**Beta-catenin-like protein 1 N-terminal domain-containing protein (ctnb-1) in Caenorhabditis elegans**

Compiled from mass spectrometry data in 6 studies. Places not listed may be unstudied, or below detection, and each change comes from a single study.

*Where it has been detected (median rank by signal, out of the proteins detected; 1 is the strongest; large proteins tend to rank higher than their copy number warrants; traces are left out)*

embryo: no. 1200 of 1900 (1 study)
whole animal: no. 2300 of 5200 (2 studies, 2100 to 2500)
whole organism: no. 2900 of 5300 (1 study)

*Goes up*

whole 4-day-old adult Caenorhabditis elegans EG1285 unc-47p::GFP GABAergic reporter worms; 200 µg/mL silica nanoparticles vs water mock control: 1.6× (n=6)

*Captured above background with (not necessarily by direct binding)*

antiserum co-immunoprecipitations from lysate of mixed-stage Caenorhabditis elegans worms; Sip1 pull-down vs pre-immune serum control, at 37 °C: 2.9× (n=3)
antiserum co-immunoprecipitations from lysate of mixed-stage Caenorhabditis elegans worms; Hsp16.2 pull-down vs pre-immune serum control, at 37 °C: 4.1× (n=3)